## Protein content of visceral adipose tissue from cold-exposed wild-type mice [1-272 of 8733]

Visceral white adipose tissue was collected from wild-type mice kept at 8°C for five days, as controls in a study of adipose-tissue-specific myoglobin knockout. Visceral fat stores lipid within the abdominal cavity and in mice is less inclined than subcutaneous fat to recruit heat-producing beige adipocytes in the cold.

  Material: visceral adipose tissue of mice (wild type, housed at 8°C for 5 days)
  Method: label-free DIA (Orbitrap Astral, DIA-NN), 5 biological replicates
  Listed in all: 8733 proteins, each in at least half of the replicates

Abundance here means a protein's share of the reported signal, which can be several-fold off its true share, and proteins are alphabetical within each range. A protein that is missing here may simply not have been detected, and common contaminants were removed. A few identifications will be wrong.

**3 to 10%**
  Ca3, Carbonic anhydrase 3 [P16015]
  Fabp4, Fatty acid-binding protein, adipocyte [P04117]

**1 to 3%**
  Actb, Actin, cytoplasmic 1 [P60710]
  Actbl2, Beta-actin-like protein 2 [Q8BFZ3]
  Cav1, Caveolin-1 [P49817]
  Cavin1, Caveolae-associated protein 1 [O54724]
  Eef1a1, Elongation factor 1-alpha 1 [P10126]
  Ehd2, EH domain-containing protein 2 [Q8BH64]
  H2ax, Histone H2AX [P27661]
  Hba, Hemoglobin subunit alpha [P01942]
  Hbb-b1, Hemoglobin subunit beta-1 [P02088]
  Vim, Vimentin [P20152]

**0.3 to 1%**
  Acsl1, Long-chain-fatty-acid--CoA ligase 1 [P41216]
  Aldoa, Fructose-bisphosphate aldolase A [P05064]
  Anxa2, Annexin A2 [P07356]
  Anxa5, Annexin A5 [P48036]
  Anxa6, Annexin A6 [P14824]
  Aoc3, Amine oxidase [copper-containing] 3 [O70423]
  Cavin3, Caveolae-associated protein 3 [Q91VJ2]
  Cd36, Platelet glycoprotein 4 [Q08857]
  Ces1d, Carboxylesterase 1D [Q8VCT4]
  Dbi, Acyl-CoA-binding protein [P31786]
  Eno1, Alpha-enolase [P17182]
  Gapdh, Glyceraldehyde-3-phosphate dehydrogenase [P16858]
  Gpd1, Glycerol-3-phosphate dehydrogenase [NAD(+)], cytoplasmic [P13707]
  H1-2, Histone H1.2 [P15864]
  H2bc18, Histone H2B type 2-B [Q64525]
  H3c1/H3c2, Histone H3.1 [P68433]
  H4c1, Histone H4 [P62806]
  Ldha, L-lactate dehydrogenase A chain [P06151]
  Mdh1, Malate dehydrogenase, cytoplasmic [P14152]
  Mdh2, Malate dehydrogenase, mitochondrial [P08249]
  Ppia, Peptidyl-prolyl cis-trans isomerase A [P17742]
  Serpina1d, Alpha-1-antitrypsin 1-4 [Q00897]
  Serpina3k, Serine protease inhibitor A3K [P07759]
  Tf, Serotransferrin [Q921I1]
  Tuba1c, Tubulin alpha-1C chain [P68373]
  Tuba8, Tubulin alpha-8 chain [Q9JJZ2]
  Ywhae, 14-3-3 protein epsilon [P62259]
  Ywhag, 14-3-3 protein gamma [P61982]

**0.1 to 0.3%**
  Acadl, Long-chain specific acyl-CoA dehydrogenase, mitochondrial [P51174]
  Aco2, Aconitate hydratase, mitochondrial [Q99KI0]
  Adipoq, Adiponectin [Q60994]
  Akr1b1, Aldo-keto reductase family 1 member B1 [P45376]
  Aldh2, Aldehyde dehydrogenase, mitochondrial [P47738]
  Aldob, Fructose-bisphosphate aldolase B [Q91Y97]
  Anxa1, Annexin A1 [P10107]
  Apoa1, Apolipoprotein A-I [Q00623]
  Apoe, Apolipoprotein E [P08226]
  Arhgdia, Rho GDP-dissociation inhibitor 1 [Q99PT1]
  Atp5f1a, ATP synthase F(1) complex subunit alpha, mitochondrial [Q03265]
  Atp5f1b, ATP synthase F(1) complex catalytic subunit beta, mitochondrial [P56480]
  Cat, Catalase [P24270]
  Cavin2, Caveolae-associated protein 2 [Q63918]
  Cfl1, Cofilin-1 [P18760]
  Cs, Citrate synthase, mitochondrial [Q9CZU6]
  Ctsd, Cathepsin D [P18242]
  Cyb5r3, NADH-cytochrome b5 reductase 3 [Q9DCN2]
  Cycs, Cytochrome c, somatic [P62897]
  Decr1, 2,4-dienoyl-CoA reductase [(3E)-enoyl-CoA-producing], mitochondrial [Q9CQ62]
  Eif3a, Eukaryotic translation initiation factor 3 subunit A [P23116]
  Etfa, Electron transfer flavoprotein subunit alpha, mitochondrial [Q99LC5]
  Etfb, Electron transfer flavoprotein subunit beta [Q9DCW4]
  Fabp5, Fatty acid-binding protein 5 [Q05816]
  Fasn, Fatty acid synthase [P19096]
  G6pdx, Glucose-6-phosphate 1-dehydrogenase X [Q00612]
  Glul, Glutamine synthetase [P15105]
  Gnb2, Guanine nucleotide-binding protein G(I)/G(S)/G(T) subunit beta-2 [P62880]
  Gsn, Gelsolin [P13020]
  Gstm1, Glutathione S-transferase Mu 1 [P10649]
  Gstm5, Glutathione S-transferase Mu 5 [P48774]
  Gstz1, Maleylacetoacetate isomerase [Q9WVL0]
  H1-4, Histone H1.4 [P43274]
  H1-5, Histone H1.5 [P43276]
  Hpx, Hemopexin [Q91X72]
  Hsp90aa1, Heat shock protein HSP 90-alpha [P07901]
  Hsp90ab1, Heat shock protein HSP 90-beta [P11499]
  Hsp90b1, Endoplasmin [P08113]
  Hspa5, Endoplasmic reticulum chaperone BiP [P20029]
  Hspa8, Heat shock cognate 71 kDa protein [P63017]
  Hspd1, 60 kDa heat shock protein, mitochondrial [P63038]
  Idh1, Isocitrate dehydrogenase [NADP] cytoplasmic [O88844]
  Igkc, Immunoglobulin kappa constant [P01837]
  Lgals1, Galectin-1 [P16045]
  Lgals3, Galectin-3 [P16110]
  Lipe, Hormone-sensitive lipase [P54310]
  Lyn, Tyrosine-protein kinase Lyn [P25911]
  Mcam, Cell surface glycoprotein MUC18 [Q8R2Y2]
  Me1, NADP-dependent malic enzyme [P06801]
  Mgll, Monoglyceride lipase [O35678]
  Mgst1, Microsomal glutathione S-transferase 1 [Q91VS7]
  Msn, Moesin [P26041]
  Myo1c, Unconventional myosin-Ic [Q9WTI7]
  Nid1, Nidogen-1 [P10493]
  Nme1, Nucleoside diphosphate kinase A [P15532]
  P01864, Ig gamma-2A chain C region secreted form
  Pc, Pyruvate carboxylase, mitochondrial [Q05920]
  Pdia3, Protein disulfide-isomerase A3 [P27773]
  Pfn1, Profilin-1 [P62962]
  Pgam1, Phosphoglycerate mutase 1 [Q9DBJ1]
  Pgd, 6-phosphogluconate dehydrogenase, decarboxylating [Q9DCD0]
  Pgk1, Phosphoglycerate kinase 1 [P09411]
  Phgdh, D-3-phosphoglycerate dehydrogenase [Q61753]
  Pkm, Pyruvate kinase PKM [P52480]
  Plin1, Perilipin-1 [Q8CGN5]
  Prdx1, Peroxiredoxin-1 [P35700]
  Prelp, Prolargin [Q9JK53]
  Prxl2a, Peroxiredoxin-like 2A [Q9CYH2]
  Rab1a, Ras-related protein Rab-1A [P62821]
  Rab33b, Ras-related protein Rab-33B [O35963]
  Reep5, Receptor expression-enhancing protein 5 [Q60870]
  Rps27a, Ubiquitin-ribosomal protein eS31 fusion protein [P62983]
  Rtn3, Reticulon-3 [Q9ES97]
  Serpina1a, Alpha-1-antitrypsin 1-1 [P07758]
  Serpina3n, Serine protease inhibitor A3N [Q91WP6]
  Serpinh1, Serpin H1 [P19324]
  Slc25a5, ADP/ATP translocase 2 [P51881]
  Spr, Sepiapterin reductase [Q64105]
  Sptan1, Spectrin alpha chain, non-erythrocytic 1 [P16546]
  Taldo1, Transaldolase [Q93092]
  Tkt, Transketolase [P40142]
  Tpi1, Triosephosphate isomerase [P17751]
  Tuba4a, Tubulin alpha-4A chain [P68368]
  Tubb1, Tubulin beta-1 chain [A2AQ07]
  Tubb3, Tubulin beta-3 chain [Q9ERD7]
  Tubb6, Tubulin beta-6 chain [Q922F4]
  Ywhab, 14-3-3 protein beta/alpha [Q9CQV8]
  Ywhaz, 14-3-3 protein zeta/delta [P63101]

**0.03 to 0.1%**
  Acaa2, 3-ketoacyl-CoA thiolase, mitochondrial [Q8BWT1]
  Acadm, Medium-chain specific acyl-CoA dehydrogenase, mitochondrial [P45952]
  Acat1, Acetyl-CoA acetyltransferase, mitochondrial [Q8QZT1]
  Actn4, Alpha-actinin-4 [P57780]
  Adh1, Alcohol dehydrogenase 1 [P00329]
  Agpat2, 1-acyl-sn-glycerol-3-phosphate acyltransferase beta [Q8K3K7]
  Ak2, Adenylate kinase 2, mitochondrial [Q9WTP6]
  Akr1a1, Aldo-keto reductase family 1 member A1 [Q9JII6]
  Aldh1a7, Aldehyde dehydrogenase, cytosolic 1 [O35945]
  Aldh1l1, Cytosolic 10-formyltetrahydrofolate dehydrogenase [Q8R0Y6]
  Aldh6a1, Methylmalonate-semialdehyde/malonate-semialdehyde dehydrogenase [acylating], mitochondrial [Q9EQ20]
  Aldoc, Fructose-bisphosphate aldolase C [P05063]
  Ap2m1, AP-2 complex subunit mu [P84091]
  Apmap, Adipocyte plasma membrane-associated protein [Q9D7N9]
  Arf2, ADP-ribosylation factor 2 [Q8BSL7]
  Arf4, ADP-ribosylation factor 4 [P61750]
  Arpc2, Actin-related protein 2/3 complex subunit 2 [Q9CVB6]
  Atp1a2, Sodium/potassium-transporting ATPase subunit alpha-2 [Q6PIE5]
  Atp5pb, ATP synthase peripheral stalk subunit b, mitochondrial [Q9CQQ7]
  Atp5po, ATP synthase peripheral stalk subunit OSCP, mitochondrial [Q9DB20]
  Bcap31, B-cell receptor-associated protein 31 [Q61335]
  Bgn, Biglycan [P28653]
  Blvrb, Flavin reductase (NADPH) [Q923D2]
  Ca2, Carbonic anhydrase 2 [P00920]
  Calr, Calreticulin [P14211]
  Capg, Macrophage-capping protein [P24452]
  Capza2, F-actin-capping protein subunit alpha-2 [P47754]
  Cdc42, Cell division control protein 42 homolog [P60766]
  Ces1f, Carboxylesterase 1F [Q91WU0]
  Cltc, Clathrin heavy chain 1 [Q68FD5]
  Col6a1, Collagen alpha-1(VI) chain [Q04857]
  Cox6c, Cytochrome c oxidase subunit 6C [Q9CPQ1]
  Cpt2, Carnitine O-palmitoyltransferase 2, mitochondrial [P52825]
  Ctsb, Cathepsin B [P10605]
  Dcn, Decorin [P28654]
  Dhrs4, Dehydrogenase/reductase SDR family member 4 [Q99LB2]
  Dlat, Dihydrolipoyllysine-residue acetyltransferase component of pyruvate dehydrogenase complex, mitochondrial [Q8BMF4]
  Dld, Dihydrolipoyl dehydrogenase, mitochondrial [O08749]
  Dnm2, Dynamin-2 [P39054]
  Ech1, Delta(3,5)-Delta(2,4)-dienoyl-CoA isomerase, mitochondrial [O35459]
  Echdc1, Ethylmalonyl-CoA decarboxylase [Q9D9V3]
  Echs1, Enoyl-CoA hydratase, mitochondrial [Q8BH95]
  Eci1, Enoyl-CoA delta isomerase 1, mitochondrial [P42125]
  Eef1g, Elongation factor 1-gamma [Q9D8N0]
  Eef2, Elongation factor 2 [P58252]
  Ehd1, EH domain-containing protein 1 [Q9WVK4]
  Eif4a1, Eukaryotic initiation factor 4A-I [P60843]
  Eno3, Beta-enolase [P21550]
  Ephx1, Epoxide hydrolase 1 [Q9D379]
  Ephx2, Bifunctional epoxide hydrolase 2 [P34914]
  Esyt1, Extended synaptotagmin-1 [Q3U7R1]
  Fabp1, Fatty acid-binding protein, liver [P12710]
  Fah, Fumarylacetoacetase [P35505]
  Fbn1, Fibrillin-1 [Q61554]
  Flna, Filamin-A [Q8BTM8]
  Ftl1, Ferritin light chain 1 [P29391]
  Gc, Vitamin D-binding protein [P21614]
  Gdi2, Rab GDP dissociation inhibitor beta [Q61598]
  Glud1, Glutamate dehydrogenase 1, mitochondrial [P26443]
  Gnai2, Guanine nucleotide-binding protein G(i) subunit alpha-2 [P08752]
  Gnas, Guanine nucleotide-binding protein G(s) subunit alpha isoforms XLas [Q6R0H7]
  Gpi, Glucose-6-phosphate isomerase [P06745]
  Gpx1, Glutathione peroxidase 1 [P11352]
  Gpx3, Glutathione peroxidase 3 [P46412]
  Gpx4, Phospholipid hydroperoxide glutathione peroxidase GPX4 [O70325]
  Gss, Glutathione synthetase [P51855]
  H1-0, Histone H1.0 [P10922]
  H2-D1, H-2 class I histocompatibility antigen, D-B alpha chain [P01899]
  Hadh, Hydroxyacyl-coenzyme A dehydrogenase, mitochondrial [Q61425]
  Hadha, Trifunctional enzyme subunit alpha, mitochondrial [Q8BMS1]
  Hadhb, Trifunctional enzyme subunit beta, mitochondrial [Q99JY0]
  Hist2h2aa1/H2ac20, Histone H2A type 2-A [Q6GSS7]
  Hnrnpa2b1, Heterogeneous nuclear ribonucleoproteins A2/B1 [O88569]
  Hprt1, Hypoxanthine-guanine phosphoribosyltransferase [P00493]
  Hsd17b12, Very-long-chain 3-oxoacyl-CoA reductase [O70503]
  Hsd17b4, Peroxisomal multifunctional enzyme type 2 [P51660]
  Hspa9, Stress-70 protein, mitochondrial [P38647]
  Hspg2, Basement membrane-specific heparan sulfate proteoglycan core protein [Q05793]
  Idh2, Isocitrate dehydrogenase [NADP], mitochondrial [P54071]
  Idh3a, Isocitrate dehydrogenase [NAD] subunit alpha, mitochondrial [Q9D6R2]
  Ighg2b, Immunoglobulin heavy constant gamma 2B [P01867]
  Ighm, Immunoglobulin heavy constant mu [P01872]
  Lama4, Laminin subunit alpha-4 [P97927]
  Lamb1, Laminin subunit beta-1 [P02469]
  Lamc1, Laminin subunit gamma-1 [P02468]
  Lcp1, Plastin-2 [Q61233]
  Lmna, Prelamin-A/C [P48678]
  Lum, Lumican [P51885]
  Mtarc2, Mitochondrial amidoxime reducing component 2 [Q922Q1]
  Mtco2, Cytochrome c oxidase subunit 2 [P00405]
  Mug1, Murinoglobulin-1 [P28665]
  Myh9, Myosin-9 [Q8VDD5]
  Nme2, Nucleoside diphosphate kinase B [Q01768]
  P4hb, Protein disulfide-isomerase [P09103]
  Pdhb, Pyruvate dehydrogenase E1 component subunit beta, mitochondrial [Q9D051]
  Pdia6, Protein disulfide-isomerase A6 [Q922R8]
  Pgm1, Phosphoglucomutase-1 [Q9D0F9]
  Plin4, Perilipin-4 [O88492]
  Pnp, Purine nucleoside phosphorylase [P23492]
  Pon3, Serum paraoxonase/lactonase 3 [Q62087]
  Ppib, Peptidyl-prolyl cis-trans isomerase B [P24369]
  Prdx2, Peroxiredoxin-2 [Q61171]
  Prdx5, Peroxiredoxin-5, mitochondrial [P99029]
  Prdx6, Peroxiredoxin-6 [O08709]
  Prkar2b, cAMP-dependent protein kinase type II-beta regulatory subunit [P31324]
  Prps1, Ribose-phosphate pyrophosphokinase 1 [Q9D7G0]
  Psat1, Phosphoserine aminotransferase [Q99K85]
  Psma1, Proteasome subunit alpha type-1 [Q9R1P4]
  Pygb, Glycogen phosphorylase, brain form [Q8CI94]
  Pzp, Pregnancy zone protein [Q61838]
  Rab10, Ras-related protein Rab-10 [P61027]
  Rab1b, Ras-related protein Rab-1B [Q9D1G1]
  Rac1, Ras-related C3 botulinum toxin substrate 1 [P63001]
  Rap1b, Ras-related protein Rap-1b [Q99JI6]
  Rpl12, Large ribosomal subunit protein uL11 [P35979]
  Rps20, Small ribosomal subunit protein uS10 [P60867]
  Rsu1, Ras suppressor protein 1 [Q01730]
  Rtn4, Reticulon-4 [Q99P72]
  Scd1, Acyl-CoA desaturase 1 [P13516]
  Scp2, Sterol carrier protein 2 [P32020]
  Sdsl, Serine dehydratase-like [Q8R238]
  Serpina1b, Alpha-1-antitrypsin 1-2 [P22599]
  Serpina1e, Alpha-1-antitrypsin 1-5 [Q00898]
  Serpina3m, Serine protease inhibitor A3M [Q03734]
  Serpinb6, Serpin B6 [Q60854]
  Slc25a1, Tricarboxylate transport protein, mitochondrial [Q8JZU2]
  Slc25a3, Solute carrier family 25 member 3 [Q8VEM8]
  Slc25a4, ADP/ATP translocase 1 [P48962]
  Sncg, Gamma-synuclein [Q9Z0F7]
  Sptbn1, Spectrin beta chain, non-erythrocytic 1 [Q62261]
  St13, Hsc70-interacting protein [Q99L47]
  Sypl1, Synaptophysin-like protein 1 [O09117]
  Tbcb, Tubulin-folding cofactor B [Q9D1E6]
  Tln1, Talin-1 [P26039]
  Tmed10, Transmembrane emp24 domain-containing protein 10 [Q9D1D4]
  Tmem43, Transmembrane protein 43 [Q9DBS1]
  Tubb4a, Tubulin beta-4A chain [Q9D6F9]
  Tubb4b, Tubulin beta-4B chain [P68372]
  Tubb5, Tubulin beta-5 chain [P99024]
  Uba1, Ubiquitin-like modifier-activating enzyme 1 [Q02053]
  Uqcrc2, Cytochrome b-c1 complex subunit 2, mitochondrial [Q9DB77]
  Vat1, Synaptic vesicle membrane protein VAT-1 homolog [Q62465]
  Vcl, Vinculin [Q64727]
  Wdr1, WD repeat-containing protein 1 [O88342]

FABP4, carbonic anhydrase 3 and caveolar proteins (caveolin-1, cavins, EHD2) are among the most abundant proteins, together with the adipocyte hormone adiponectin and the lipogenic enzyme pyruvate carboxylase. Plasma proteins such as albumin, haemoglobin, transferrin and serpins come from the tissue's blood supply.